## SDH3 – Succinate dehydrogenase subunit b560___(1 of 1) K00236 - succinate dehydrogenase (ubiquinone) cytochrome b560 subunit (SDHC, SDH3), Chlamydomonas reinhardtii

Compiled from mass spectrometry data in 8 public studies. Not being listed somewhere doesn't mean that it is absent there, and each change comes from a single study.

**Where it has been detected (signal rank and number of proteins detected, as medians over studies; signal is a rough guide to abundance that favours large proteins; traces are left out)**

• cultured cells [rank 730 of 2000 (7 studies, 320 to 1300)]

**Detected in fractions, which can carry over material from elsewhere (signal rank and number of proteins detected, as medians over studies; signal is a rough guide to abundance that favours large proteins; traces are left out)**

• cultured cells, thylakoid membranes [rank 120 of 1300 (1 study)]
• cultured cells, mitochondria [rank 110 of 600 (1 study)]